TG 18:1_18:2_18:2

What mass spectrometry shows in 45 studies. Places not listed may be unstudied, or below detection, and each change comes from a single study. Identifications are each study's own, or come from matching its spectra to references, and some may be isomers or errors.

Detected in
liver (Mus musculus) — 6 studies
blood serum (Homo sapiens) — 2 studies
blood plasma (Homo sapiens) — 2 studies
left ventricle (Homo sapiens) — 2 studies
MIA PaCa-2 cells (Homo sapiens) — 2 studies
brain (Mus musculus) — 2 studies
ear skin (Mus musculus) — 2 studies
heart (Mus musculus) — 2 studies
blood plasma (Mus musculus) — 2 studies
blood serum (Mus musculus) — 2 studies
basal ganglia (Mus musculus) — 2 studies
cerebellum (Mus musculus) — 2 studies
cerebral cortex (Mus musculus) — 2 studies
hippocampus (Mus musculus) — 2 studies
hypothalamus (Mus musculus) — 2 studies
medulla (Mus musculus) — 2 studies
midbrain (Mus musculus) — 2 studies
olfactory bulb (Mus musculus) — 2 studies
pons (Mus musculus) — 2 studies
thalamus (Mus musculus) — 2 studies
blood plasma (Rattus norvegicus) — 2 studies
aerial parts (Arabidopsis thaliana) — 1 study
head (Drosophila melanogaster) — 1 study
whole body (Haemonchus contortus) — 1 study
latex (Hevea brasiliensis) — 1 study
latex (Hevea guianensis) — 1 study
latex (Hevea pauciflora) — 1 study
latex (Hevea spruceana) — 1 study
dried blood spots (Homo sapiens) — 1 study
CD4+ T cells (Homo sapiens) — 1 study
breast milk (Homo sapiens) — 1 study
jejunum lumen (Homo sapiens) — 1 study
bone (Homo sapiens) — 1 study
superior frontal grey matter (Homo sapiens) — 1 study
superior frontal white matter (Homo sapiens) — 1 study
superior parietal grey matter (Homo sapiens) — 1 study
superior parietal white matter (Homo sapiens) — 1 study
PANC-1 cells (Homo sapiens) — 1 study
blood (Homo sapiens) — 1 study
dorsolateral prefrontal cortex (Homo sapiens) — 1 study
white adipose tissue (Homo sapiens) — 1 study
adrenal gland (Mus musculus) — 1 study
brown adipose tissue (Mus musculus) — 1 study
eye (Mus musculus) — 1 study
feces (Mus musculus) — 1 study
kidney (Mus musculus) — 1 study
skeletal muscle (Mus musculus) — 1 study
small intestine (Mus musculus) — 1 study
testis (Mus musculus) — 1 study
white adipose tissue (Mus musculus) — 1 study
retina (Mus musculus) — 1 study
lung (Mus musculus) — 1 study
lung (Mus musculus with Mycobacterium tuberculosis) — 1 study
adipose tissue (Mus musculus) — 1 study
inguinal adipose tissue (Mus musculus) — 1 study
perigonadal adipose tissue (Mus musculus) — 1 study
bone marrow myeloid cells (Mus musculus) — 1 study
liver tumor (Mus musculus) — 1 study
pancreatic tumor cancer cells (Mus musculus) — 1 study
bone marrow-derived macrophages (Mus musculus) — 1 study
aerial parts (Oryza sativa) — 1 study
blood serum (Rattus norvegicus) — 1 study
gastrocnemius muscle (Rattus norvegicus) — 1 study
heart (Rattus norvegicus) — 1 study
kidney (Rattus norvegicus) — 1 study
lung (Rattus norvegicus) — 1 study
liver (Rattus norvegicus) — 1 study
aerial parts (Solanum melongena) — 1 study

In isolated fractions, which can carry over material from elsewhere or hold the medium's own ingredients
heart, mitochondria (Mus musculus) — 1 study
skeletal muscle, mitochondria (Mus musculus) — 1 study
blood plasma, lipoprotein fractions (Mus musculus) — 1 study

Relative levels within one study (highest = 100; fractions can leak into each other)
Mus musculus: olfactory bulb 100, cerebellum 74, cerebral cortex 54, medulla 51, down to midbrain 27

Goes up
blood plasma of adult human donors; diabetic kidney disease vs healthy control: 1.8× (n=15)
bone marrow-derived macrophages from mice; LPS plus IFNγ vs untreated: 18× (n=4)
liver of male humanized PPARa mice; PFOA vs vehicle: 1.8× (n=5)

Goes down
serum of adult male C57BL/6 mice; high-fat diet vs chow diet, both with plain water: 1.5× (n=11)
serum of adult male and female Sprague-Dawley rats; repeated closed-head impacts vs sham, 4 h after: 1.6× (n=11)
serum of adult mice; whole-body Gclc knockout vs wild type, both tamoxifen-treated: 7× (n=4)
ear skin of mice at 10 weeks of age; Spade vs wild type at 10 weeks: 3.6× (n=3)
hearts (ventricles) of adult male FVB/N mice; swim training (4 weeks) vs non-swimming: 1.5× (n=6)
hearts (ventricles) of adult male FVB/N mice; severe transverse aortic constriction vs sham surgery: 1.8× (n=5)
heart of adult male F344 rats; 8 weeks of endurance training vs sedentary control: 1.5× (n=5)
lung of adult female BALB/c mice; 12 weeks after Mycobacterium tuberculosis infection vs uninfected: 2.5× (n=5)